**TMEM65, Uncharacterized protein, Gallus gallus**

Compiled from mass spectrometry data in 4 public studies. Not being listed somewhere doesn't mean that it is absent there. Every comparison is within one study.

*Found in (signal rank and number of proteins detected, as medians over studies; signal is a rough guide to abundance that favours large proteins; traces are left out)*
  midbrain: rank 2800 of 5800 (1 study)
  chondrogenic micromass culture: rank 3500 of 5900 (1 study)
  DT40 cells: rank 4000 of 6100 (1 study)

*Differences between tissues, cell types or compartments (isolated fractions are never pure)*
  Gallus gallus embryo cells; migrasomes (trypsin) vs cell body: 2.6x higher (n=2)